# PTP4A1 (Protein tyrosine phosphatase 4A1) in Sus scrofa

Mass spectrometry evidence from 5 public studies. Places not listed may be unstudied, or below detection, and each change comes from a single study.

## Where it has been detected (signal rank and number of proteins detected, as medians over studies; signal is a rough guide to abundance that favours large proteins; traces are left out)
• lung — rank 1800 of 6100 (1 study)
• duodenum — rank 1600 of 3500 (1 study)
• distal colon — rank 1600 of 3200 (1 study)
• caudate nucleus — rank 2700 of 5100 (1 study)
• proximal colon — rank 2300 of 3500 (1 study)
• pancreas — rank 3900 of 6900 (1 study)
• pituitary gland — rank 4000 of 6400 (1 study)